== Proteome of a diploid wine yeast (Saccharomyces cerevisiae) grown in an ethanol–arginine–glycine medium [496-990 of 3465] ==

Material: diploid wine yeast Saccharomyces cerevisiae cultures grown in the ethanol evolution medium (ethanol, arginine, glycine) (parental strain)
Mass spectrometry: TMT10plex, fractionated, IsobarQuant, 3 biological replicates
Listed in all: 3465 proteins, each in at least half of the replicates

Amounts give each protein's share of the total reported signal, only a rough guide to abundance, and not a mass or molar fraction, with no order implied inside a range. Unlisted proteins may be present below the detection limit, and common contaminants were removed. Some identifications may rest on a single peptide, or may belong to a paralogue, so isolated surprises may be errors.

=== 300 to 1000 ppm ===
tRNA(Thr) (cytosine(32)-N(3))-methyltransferase (ABP140); Assembly chaperone of RPL4 (ACL4); Acetyl-coenzyme A synthetase 2 (ACS2); Bifunctional purine biosynthesis protein ADE16 (ADE16); Adenosine kinase (ADO1); Protein AIM2 (AIM2); Altered inheritance of mitochondria protein 3 (AIM3); Altered inheritance of mitochondria protein 36, mitochondrial (AIM36); Serine/threonine-protein kinase AKL1 (AKL1).
Arrestin-related trafficking adapter 3 (ALY2); AMP deaminase (AMD1); Aspartyl aminopeptidase 4 (APE4); Aquaglycerol porin AQY3 (AQY3); Sterol O-acyltransferase 2 (ARE2); ADP-ribosylation factor 2 (ARF2); Arginine biosynthesis bifunctional protein ArgJ, mitochondrial (ARG7); Acetylornithine aminotransferase, mitochondrial (ARG8); Histone chaperone ASF1 (ASF1).
Vacuolar serine-type carboxypeptidase ATG42 (ATG42); Autophagy-related protein 8 (ATG8); Periplasmic acid trehalase ATH1 (ATH1); ATP synthase subunit f, mitochondrial (ATP17); ATP synthase subunit K, mitochondrial (ATP19); ATP synthase subunit 5, mitochondrial (ATP5); Bromodomain-containing factor 1 (BDF1); Transcription factor TFIIIB component B'' (BDP1); GTPase-activating protein BEM2/IPL2 (BEM2).
Glucan 1,3-beta-glucosidase (BGL2); Probable kynurenine--oxoglutarate transaminase BNA3 (BNA3); BEM1-interacting protein 1 (BOI1); E3 ubiquitin-protein ligase BRE1 (BRE1); UBP3-associated protein BRE5 (BRE5); U3 small nucleolar RNA-associated protein 16 (BUD21); Protein BZZ1 (BZZ1); Regulatory protein CAT8 (CAT8); Centromere-binding protein 1 (CBF1).
Cytochrome c peroxidase, mitochondrial (CCP1); T-complex protein 1 subunit beta (CCT2); T-complex protein 1 subunit delta (CCT4); Cell division control protein 12 (CDC12); Cell division control protein 3 (CDC3); Cell division control protein 53 (CDC53); Chromo domain-containing protein 1 (CHD1); Chitin biosynthesis protein CHS5 (CHS5); Probable electron transfer flavoprotein subunit beta (CIR1).
Cell wall mannoprotein CIS3 (CIS3); Citrate synthase, peroxisomal (CIT2); COX assembly mitochondrial protein 2 (CMC2); Serine/threonine-protein phosphatase 2B catalytic subunit A2 (CMP2); Cytochrome c oxidase assembly factor 6 (COA6); Coatomer subunit alpha (COP1); 2-methoxy-6-polyprenyl-1,4-benzoquinol methylase, mitochondrial (COQ5); Cytochrome c oxidase subunit 12, mitochondrial (COX12); Heme A synthase COX15 (COX15).
Cytochrome c oxidase subunit 6, mitochondrial (COX6); Peptidyl-prolyl cis-trans isomerase D (CPR5); Exportin-1 (CRM1); Phosphatidylinositol transfer protein CSR1 (CSR1); Peroxisomal catalase A (CTA1); CUE domain-containing protein CUE4 (CUE4); Cytochrome c isoform 2 (CYC7); ATP-dependent RNA helicase DBP10 (DBP10); ATP-dependent RNA helicase DBP2 (DBP2).
ATP-dependent RNA helicase DBP3 (DBP3); m7GpppX diphosphatase (DCS1); Exosome complex exonuclease DIS3 (DIS3); DnaJ-like protein 1 (DJP1); D-lactate dehydrogenase [cytochrome] 1, mitochondrial (DLD1); D-2-hydroxyglutarate--pyruvate transhydrogenase DLD3 (DLD3); 2-deoxyglucose-6-phosphate phosphatase 2 (DOG2); Protein DOS2 (DOS2); Peroxiredoxin DOT5 (DOT5).
Diphthine methyl ester synthase (DPH5); Dolichol-phosphate mannosyltransferase (DPM1); Transcription elongation factor S-II (DST1); tRNA-dihydrouridine(47) synthase [NAD(P)(+)] (DUS3); Cell wall protein ECM33 (ECM33); Medium-chain fatty acid ethyl ester synthase/esterase 2 (EHT1); Actin cytoskeleton-regulatory complex protein END3 (END3); Essential nuclear protein 1 (ENP1); Ribosome biogenesis protein ERB1 (ERB1).
Lanosterol 14-alpha demethylase CYP51 (ERG11); Sterol-4-alpha-carboxylate 3-dehydrogenase ERG26, decarboxylating (ERG26); Silent chromatin protein ESC1 (ESC1); Peptidyl-prolyl cis-trans isomerase ESS1 (ESS1); Fructose-1,6-bisphosphatase (FBP1); Fructose-2,6-bisphosphatase (FBP26); ATP synthase assembly factor FMC1, mitochondrial (FMC1); Putative redox protein FMP46, mitochondrial (FMP46); Protein FMP52, mitochondrial (FMP52).
Fumarate reductase 1 (FRD1); Phenylalanine--tRNA ligase beta subunit (FRS1); Phenylalanine--tRNA ligase alpha subunit (FRS2); Protein FYV8 (FYV8); Glutamate decarboxylase (GAD1); Mediator of RNA polymerase II transcription subunit 15 (GAL11); 1,3-beta-glucanosyltransferase GAS1 (GAS1); 1,3-beta-glucanosyltransferase GAS5 (GAS5); Serine/arginine (SR)-type shuttling mRNA binding protein GBP2 (GBP2).
Translation initiation factor eIF2B subunit gamma (GCD1); Protein GCN20 (GCN20); Glycerol 2-dehydrogenase (NADP(+)) (GCY1); NAD-specific glutamate dehydrogenase (GDH2); ADP-ribosylation factor-binding protein GGA2 (GGA2); Prefoldin subunit 2 (GIM4); Glycogenin-1 (GLG1); Glyoxalase I (GLO1); Golgi SNAP receptor complex member 1 (GOS1).
Glycerol-1-phosphate phosphohydrolase 2 (GPP2); NADPH-dependent aldose reductase GRE3 (GRE3); Glutaredoxin-2 (GRX2); Glutamate--cysteine ligase (GSH1); Glutathione synthetase GSH2 (GSH2); Protein GTS1 (GTS1); Glutathione S-transferase 1 (GTT1); Glycerol kinase (GUT1); Protein GVP36 (GVP36).
GTPase-activating protein GYP5 (GYP5); Serine/threonine-protein kinase HAL5 (HAL5); Ferrochelatase, mitochondrial (HEM15); Imidazoleglycerol-phosphate dehydratase (HIS3); Protein HMF1 (HMF1); 3-hydroxy-3-methylglutaryl-coenzyme A reductase 1 (HMG1); High mobility group protein 1 (HMO1); Histone deacetylase HOS3 (HOS3); Serine/arginine (SR)-type shuttling mRNA binding protein HRB1 (HRB1).
Serine/threonine-protein kinase HRK1 (HRK1); ATP-dependent molecular chaperone HSC82 (HSC82); ATP-dependent molecular chaperone HSP82 (HSP82); Histone H2B.2 (HTB2); Histidine--tRNA ligase, mitochondrial (HTS1); Histone H2A.Z (HTZ1); Eukaryotic translation initiation factor 5A-1 (HYP2); Isocitrate dehydrogenase [NAD] subunit 2, mitochondrial (IDH2); Chromatin-remodeling complex subunit IES6 (IES6).
Threonine dehydratase, mitochondrial (ILV1); Chromatin-remodeling ATPase INO80 (INO80); Protein ISD11 (ISD11); Iron sulfur cluster assembly protein 1, mitochondrial (ISU1); Protein IVY1 (IVY1); Kelch repeat-containing protein 1 (KEL1); RNA cytidine acetyltransferase (KRE33); Protein KRI1 (KRI1); Leucine aminopeptidase 2 (LAP2).
U3 small nucleolar ribonucleoprotein protein LCP5 (LCP5); RNA polymerase-associated protein LEO1 (LEO1); 2-isopropylmalate synthase (LEU4); Protein LTV1 (LTV1); Saccharopine dehydrogenase [NAD(+), L-lysine-forming] (LYS1); Homocitrate synthase, mitochondrial (LYS21); Spindle assembly checkpoint component MAD1 (MAD1); NAD-dependent malic enzyme, mitochondrial (MAE1); Protein MAK16 (MAK16).
Ribosome biogenesis protein MAK21 (MAK21); Protein MAM3 (MAM3); Mitochondrial-processing peptidase subunit alpha (MAS2); Inner membrane mitoribosome receptor MBA1, mitochondrial (MBA1); Protein kinase MCK1 (MCK1); DNA replication licensing factor MCM3 (MCM3); DNA replication licensing factor MCM4 (MCM4); ATP-dependent clpX-like chaperone, mitochondrial (MCX1); Malate dehydrogenase, peroxisomal (MDH3).
Mitochondrial distribution and morphology protein 38 (MDM38); Midasin (MDN1); Methionine--tRNA ligase, cytoplasmic (MES1); Sulfite reductase [NADPH] flavoprotein component (MET10); Adenylyl-sulfate kinase (MET14); 3'(2'),5'-bisphosphate nucleotidase (MET22); Mitochondrial genome maintenance protein MGM101 (MGM101); MAP-homologous protein 1 (MHP1); MICOS subunit MIC26 (MIC26).
MICOS complex subunit MIC27 (MIC27); Negative regulator of RAS-cAMP pathway (MKS1); Post-transcriptional regulator MKT1 (MKT1); Mannosyltransferase regulator 4 (MNN4); Small ribosomal subunit protein bS1m (MRP51); Uncharacterized protein MRP8 (MRP8); Large ribosomal subunit protein uL1m (MRPL1); Large ribosomal subunit protein uL15m (MRPL10); Large ribosomal subunit protein mL46 (MRPL17).
Large ribosomal subunit protein mL58 (MRPL20); Large ribosomal subunit protein mL44 (MRPL3); Ribosome assembly factor MRT4 (MRT4); DNA mismatch repair protein MSH2 (MSH2); ATP-dependent RNA helicase MSS116, mitochondrial (MSS116); Protein MSS51, mitochondrial (MSS51); Peptide methionine sulfoxide reductase (MXR1); Myosin-3 (MYO3); Myosin-5 (MYO5).
RNA-binding protein NAB6 (NAB6); External NADH-ubiquinone oxidoreductase 2, mitochondrial (NDE2); Cysteine desulfurase, mitochondrial (NFS1); H/ACA ribonucleoprotein complex subunit NHP2 (NHP2); ATP-dependent (S)-NAD(P)H-hydrate dehydratase (NNR2); Nucleolar GTP-binding protein 1 (NOG1); rRNA 2'-O-methyltransferase fibrillarin (NOP1); Nucleolar protein 16 (NOP16); Ribosome biogenesis protein NOP53 (NOP53).
Nucleolar protein 9 (NOP9); General negative regulator of transcription subunit 3 (NOT3); GPN-loop GTPase 1 (NPA3); Serine/arginine (SR)-type shuttling mRNA binding protein NPL3 (NPL3); Chromatin structure-remodeling complex subunit RSC7 (NPL6); Nicotinate phosphoribosyltransferase (NPT1); Transaldolase NQM1 (NQM1); Nuclear localization sequence-binding protein (NSR1); Nucleoporin NUP1 (NUP1).
Nucleoporin NUP159 (NUP159); Nucleoporin NUP60 (NUP60); Mitochondrial 2-oxodicarboxylate carrier 1 (ODC1); Obg-like ATPase 1 (OLA1); Oxysterol-binding protein homolog 3 (OSH3); 5-oxoprolinase (OXP1); Protein PAL1 (PAL1); Protein PAR32 (PAR32); PAB1-binding protein 1 (PBP1).
MAP kinase kinase PBS2 (PBS2); Choline-phosphate cytidylyltransferase (PCT1); Pyruvate dehydrogenase E1 component subunit alpha, mitochondrial (PDA1); Pyruvate dehydrogenase E1 component subunit beta, mitochondrial (PDB1); Phosphatidylinositol transfer protein PDR16 (PDR16); Pyridoxamine 5'-phosphate oxidase (PDX3); Prefoldin subunit 1 (PFD1); Glutamine sensor PIB2 (PIB2); Protein kinase C-like 1 (PKC1).
Lysophospholipase 1 (PLB1); Plasma membrane ATPase 2 (PMA2); Mannose-6-phosphate isomerase (PMI40); Pore membrane protein of 33 kDa (POM33); NADH kinase POS5, mitochondrial (POS5); Carboxypeptidase Y (PRC1); Proteasome subunit alpha type-3 (PRE9); Ribose-phosphate pyrophosphokinase 3 (PRS3); Peroxiredoxin PRX1, mitochondrial (PRX1).
Protein PSP2 (PSP2); Phosphatase PSR1 (PSR1); Protoplast secreted protein 2 (PST2); Serine/threonine-protein kinase PTK2/STK2 (PTK2); Nuclear and cytoplasmic polyadenylated RNA-binding protein PUB1 (PUB1); mRNA-binding protein PUF3 (PUF3); Polyol phosphate phosphatase PYP1 (PYP1); Cytochrome b-c1 complex subunit 6, mitochondrial (QCR6); DNA repair protein RAD50 (RAD50).
DNA repair protein RAD7 (RAD7); RNA-binding suppressor of PAS kinase protein 1 (RBS1); Serine/threonine-protein kinase RCK2 (RCK2); DNA-binding protein REB1 (REB1); Cytoplasmic 60S subunit biogenesis factor REH1 (REH1); Coatomer subunit delta (RET2); Replication factor A protein 1 (RFA1); Protein RFS1 (RFS1); 3,4-dihydroxy-2-butanone 4-phosphate synthase (RIB3).
Riboflavin synthase (RIB5); Single-stranded DNA-binding protein RIM1, mitochondrial (RIM1); Ribose-5-phosphate isomerase (RKI1); Ribonucleoside-diphosphate reductase large chain 1 (RNR1); Ribonucleoside-diphosphate reductase small chain 1 (RNR2); Ribonucleoside-diphosphate reductase small chain 2 (RNR4); Ribonuclease T2-like (RNY1); DNA-directed RNA polymerase I subunit RPA135 (RPA135); DNA-directed RNA polymerase I subunit RPA49 (RPA49).
DNA-directed RNA polymerase II subunit RPB2 (RPB2); DNA-directed RNA polymerase III subunit RPC4 (RPC53); Large ribosomal subunit protein eL19A (RPL19A); Large ribosomal subunit protein uL23 (RPL25); Large ribosomal subunit protein uL15 (RPL28); Large ribosomal subunit protein eL32 (RPL32); Large ribosomal subunit protein eL37B (RPL37B); Large ribosomal subunit protein uL30A (RPL7A); 26S proteasome regulatory subunit RPN1 (RPN1).
Ubiquitin carboxyl-terminal hydrolase RPN11 (RPN11); 26S proteasome regulatory subunit RPN5 (RPN5); 26S proteasome regulatory subunit RPN8 (RPN8); 26S proteasome regulatory subunit RPN9 (RPN9); Small ribosomal subunit protein eS27A (RPS27A); Small ribosomal subunit protein eS28B (RPS28B); Small ribosomal subunit protein uS14A (RPS29A); Small ribosomal subunit protein uS14B (RPS29B); Small ribosomal subunit protein eS7A (RPS7A).
Small ribosomal subunit protein eS7B (RPS7B); 26S proteasome regulatory subunit 6B homolog (RPT3); 26S proteasome subunit RPT4 (RPT4); 26S proteasome regulatory subunit 6A (RPT5); Ribosome-recycling factor, mitochondrial (RRF1); Ribosomal RNA-processing protein 1 (RRP1); Ribosomal RNA-processing protein 14 (RRP14); rRNA biogenesis protein RRP5 (RRP5); Ribosomal RNA-processing protein 9 (RRP9).
Chromatin structure-remodeling complex subunit RSC2 (RSC2); Small ribosomal subunit protein mS29 (RSM23); Small ribosomal subunit protein uS7m (RSM7); Restriction of telomere capping protein 3 (RTC3); Reticulon-like protein 1 (RTN1); Regulator of Ty1 transposition protein 103 (RTT103); GRIP domain-containing protein RUD3 (RUD3); RuvB-like protein 2 (RVB2); S-adenosylmethionine synthase 1 (SAM1).
Protein SCD6 (SCD6); COPII coat assembly protein SEC16 (SEC16); Coatomer subunit gamma (SEC21); Protein translocation protein SEC63 (SEC63); Signal recognition particle subunit SEC65 (SEC65); Eisosome protein SEG2 (SEG2); Protein SEY1 (SEY1); Phosphatidylinositol transfer protein SFH5 (SFH5); Serine/threonine-protein kinase BUR1 (SGV1).
Sedoheptulose 1,7-bisphosphatase (SHB17); Seventh homolog of septin 1 (SHS1); SNF1 protein kinase subunit beta-2 (SIP2); Phosphopantothenoylcysteine decarboxylase subunit SIS2 (SIS2); Protein SKG3 (SKG3); Suppressor of kinetochore protein 1 (SKP1); Kinetochore protein SLK19 (SLK19); Phosphatidylinositol 4,5-bisphosphate-binding protein SLM1 (SLM1); Structural maintenance of chromosomes protein 1 (SMC1).
Small nuclear ribonucleoprotein G (SMX2); Vacuolar-sorting protein SNF7 (SNF7); 6-phosphogluconolactonase-like protein 2 (SOL2); Protein SOP4 (SOP4); Spindle pole body component 110 (SPC110); Spindle pole body component SPC42 (SPC42); Endoplasmic reticulum transmembrane helix translocase (SPF1); Transcription factor SPN1 (SPN1); FACT complex subunit SPT16 (SPT16).
Transcription elongation factor SPT6 (SPT6); RNA-binding protein SRO9 (SRO9); Signal recognition particle subunit SRP68 (SRP68); Heat shock protein SSA2 (SSA2); Protein SSP120 (SSP120); Iron-sulfur cluster biogenesis chaperone, mitochondrial (SSQ1); Protein transport protein SSS1 (SSS1); Protein STB3 (STB3); F(1)-ATPase inhibitor STF1, mitochondrial (STF1).
Nuclear cap-binding protein complex subunit 1 (STO1); Cystathionine beta-lyase (STR3); Protein STU2 (STU2); ATP-dependent RNA helicase SUB2 (SUB2); SMY2 homolog 2 (SYH1); Tafazzin (TAZ1); Tricalbin-1 (TCB1); T-complex protein 1 subunit alpha (TCP1); Glyceraldehyde-3-phosphate dehydrogenase 3 (TDH3).
Transcription initiation factor IIE subunit beta (TFA2); General transcription and DNA repair factor IIH subunit TFB1 (TFB1); Transcription initiation factor IIF subunit beta (TFG2); Thiamine biosynthetic bifunctional enzyme (THI6); Homoserine kinase (THR1); Eukaryotic translation initiation factor 3 subunit G (TIF35); Protein TMA108 (TMA108); Translation machinery-associated protein 17 (TMA17); Trans-aconitate 3-methyltransferase (TMT1).
Transcription initiation factor IIA large subunit (TOA1); Protein TOM71 (TOM71); DNA topoisomerase 2 (TOP2); Protein phosphatase PP2A regulatory subunit A (TPD3); Anthranilate synthase component 1 (TRP2); Multifunctional tryptophan biosynthesis protein (TRP3); Tryptophan synthase (TRP5); Very-long-chain enoyl-CoA reductase (TSC13); General transcriptional corepressor TUP1 (TUP1).
UBX domain-containing protein 4 (UBX4); Ubiquitin fusion degradation protein 1 (UFD1); 4-aminobutyrate aminotransferase (UGA1); U3 small nucleolar RNA-associated protein 7 (UTP7); U3 small nucleolar RNA-associated protein 9 (UTP9); Vacuolar protein 8 (VAC8); Vacuolar basic amino acid transporter 4 (VBA4); V-type proton ATPase subunit H (VMA13); V-type proton ATPase subunit a, vacuolar isoform (VPH1).
Vacuolar protein sorting-associated protein 5 (VPS5); Vacuolar protein sorting-associated protein VTA1 (VTA1); Vacuolar transporter chaperone complex subunit 2 (VTC2); Vacuolar transporter chaperone complex subunit 4 (VTC4); Uncharacterized glycosyl hydrolase YBR056W (YBR056W); ATP-dependent bile acid permease (YBT1); Endoplasmic reticulum transmembrane protein 1 (YET1); Eukaryotic translation initiation factor 2A (YGR054W); Uncharacterized RNA-binding protein YGR250C (YGR250C).
Uncharacterized protein YGR266W (YGR266W); Citrate/oxoglutarate carrier protein (YHM2); Putative proline--tRNA ligase YHR020W (YHR020W); Uncharacterized protein YHR097C (YHR097C); Uncharacterized protein YHR127W (YHR127W); Prenylated Rab acceptor 1 (YIP3); Damage-control phosphatase YMR027W (YMR027W); UPF0659 protein YMR090W (YMR090W); Uncharacterized protein YMR124W (YMR124W).
Uncharacterized protein YMR196W (YMR196W); NADP-dependent 3-hydroxy acid dehydrogenase (YMR226C); Uncharacterized protein YOL098C (YOL098C); Uncharacterized protein YOR020W-A (YOR020W-A); Aldehyde reductase YPR1 (YPR1); GTP-binding protein YPT1 (YPT1); Subtilisin-like protease 3 (YSP3); ATPase histone chaperone YTA7 (YTA7).

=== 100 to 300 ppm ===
Aspartate aminotransferase, cytoplasmic (AAT2); Phosphoribosylglycinamide formyltransferase (ADE8); Altered inheritance of mitochondria protein 23, mitochondrial (AIM23); Actin-interacting protein 1 (AIP1); AP-1 complex subunit beta-1 (APL2); Actin-related protein 2/3 complex subunit 3 (ARC18); Iron-sulfur clusters transporter ATM1, mitochondrial (ATM1); ATP synthase subunit epsilon, mitochondrial (ATP15); Branched-chain-amino-acid aminotransferase, mitochondrial (BAT1); Protein BNI1 (BNI1); F-actin capping regulator BSP1 (BSP1); Eukaryotic translation initiation factor 4E (CDC33); General negative regulator of transcription subunit 1 (CDC39); Protein phosphatase PP2A regulatory subunit B (CDC55); Proteasome-interacting protein CIC1 (CIC1); Hsp70/Hsp90 co-chaperone CNS1 (CNS1); Ubiquinone biosynthesis protein COQ9, mitochondrial (COQ9); Cytochrome c oxidase subunit 13, mitochondrial (COX13); General transcriptional corepressor CYC8 (CYC8); Diphosphoinositol polyphosphate phosphohydrolase DDP1 (DDP1); DOA4-independent degradation protein 4 (DID4); Ribosome biogenesis protein ENP2 (ENP2); Endoplasmic oxidoreductin-1 (ERO1); Oxaloacetate tautomerase FMP41, mitochondrial (FMP41); Sideroflexin FSF1 (FSF1).
tRNA (adenine(58)-N(1))-methyltransferase catalytic subunit TRM61 (GCD14); Glyoxylate reductase 1 (GOR1); Protein GRE1 (GRE1); Inner nuclear membrane protein HEH2 (HEH2); Class E vacuolar protein-sorting machinery protein HSE1 (HSE1); 30 kDa heat shock protein (HSP30); Glutathione-independent glyoxalase HSP31 (HSP31); Heat shock protein 42 (HSP42); Intermediate cleaving peptidase 55 (ICP55); Large ribosomal subunit protein mL49 (IMG2); Inner membrane assembly complex subunit 22 (INA22); Isoleucine--tRNA ligase, mitochondrial (ISM1); Cysteine proteinase 1, mitochondrial (LAP3); Phospholipid-transporting ATPase accessory subunit LEM3 (LEM3); La protein homolog (LHP1); Mitochondrial-processing peptidase subunit beta (MAS1); Negative regulator of sporulation MDS3 (MDS3); MICOS complex subunit MIC60 (MIC60); Large ribosomal subunit protein uL10m (MRPL11); Large ribosomal subunit protein bL28m (MRPL24); Large ribosomal subunit protein bL9m (MRPL50); Large ribosomal subunit protein mL43 (MRPL51); Protein MSN5 (MSN5); Methylenetetrahydrofolate dehydrogenase [NAD(+)] (MTD1); Protein MUK1 (MUK1).
Diphosphomevalonate decarboxylase (MVD1); H/ACA ribonucleoprotein complex subunit NOP10 (NOP10); Nuclear GTP-binding protein NUG1 (NUG1); Nucleus-vacuole junction protein 1 (NVJ1); Oxysterol-binding protein homolog 7 (OSH7); Pyruvate dehydrogenase complex protein X component, mitochondrial (PDX1); Processing of GAS1 and ALP protein 2 (PGA2); Repressible alkaline phosphatase (PHO8); Calcium-transporting ATPase 2 (PMC1); Nicotinamidase (PNC1); DNA polymerase alpha catalytic subunit A (POL1); Inorganic pyrophosphatase, mitochondrial (PPA2); Proteasome subunit beta type-7 (PRE4); Proteasome subunit alpha type-5 (PUP2); UDP-N-acetylglucosamine pyrophosphorylase (QRI1); Thiosulfate sulfurtransferase RDL2, mitochondrial (RDL2); DNA-directed RNA polymerase III subunit RPC2 (RET1); Regulator of the glycerol channel 1 (RGC1); Mediator of RNA polymerase II transcription subunit 19 (ROX3); Small ribosomal subunit protein uS2B (RPS0B); 26S proteasome regulatory subunit 8 homolog (RPT6); Something about silencing protein 10 (SAS10); Rab guanine nucleotide exchange factor SEC2 (SEC2); Exocyst complex component SEC3 (SEC3); Protein SGM1 (SGM1).
RNA-binding protein SGN1 (SGN1); Small glutamine-rich tetratricopeptide repeat-containing protein 2 (SGT2); 27S pre-rRNA (guanosine(2922)-2'-O)-methyltransferase (SPB1); Importin subunit alpha (SRP1); Eukaryotic peptide chain release factor subunit 1 (SUP45); SWI/SNF complex subunit SWI3 (SWI3); SAGA complex/transcription factor TFIID complex subunit TAF5 (TAF5); Protein TBF1 (TBF1); Mitochondrial import inner membrane translocase subunit TIM54 (TIM54); Mitochondrial import receptor subunit TOM40 (TOM40); Alpha,alpha-trehalose-phosphate synthase [UDP-forming] 56 kDa subunit (TPS1); Ubiquitin carboxyl-terminal hydrolase 10 (UBP10); Succinate-semialdehyde dehydrogenase [NADP(+)] (UGA2); Dihydroorotate dehydrogenase (fumarate) (URA1); Vacuolar protein sorting-associated protein 27 (VPS27); CDC25-like phosphatase YCH1 (YCH1); Probable transcriptional regulatory protein HAH1 (YGR021W); Flavohemoprotein (YHB1); Uncharacterized trans-sulfuration enzyme YHR112C (YHR112C); S-formylglutathione hydrolase (YJL068C); Uncharacterized protein YKL050C (YKL050C); LETM1 domain-containing protein YLH47, mitochondrial (YLH47); Uncharacterized protein YLR179C (YLR179C); Uncharacterized membrane protein YML131W (YML131W); Pyridoxamine 5'-phosphate oxidase homolog (YPR172W).